**CTHT_0004990 Autophagy-related protein in Chaetomium thermophilum**

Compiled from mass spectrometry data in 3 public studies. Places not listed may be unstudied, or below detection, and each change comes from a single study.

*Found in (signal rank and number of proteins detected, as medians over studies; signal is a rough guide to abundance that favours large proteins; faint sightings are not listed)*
- mycelium — no. 1700 of 3700 (1 study)
- cultured cells — no. 2100 of 5000 (1 study)

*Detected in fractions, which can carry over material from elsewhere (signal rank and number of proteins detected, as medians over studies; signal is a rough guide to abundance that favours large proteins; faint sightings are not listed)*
- cultured cells, high-molecular-weight SEC fractions — no. 800 of 3000 (1 study)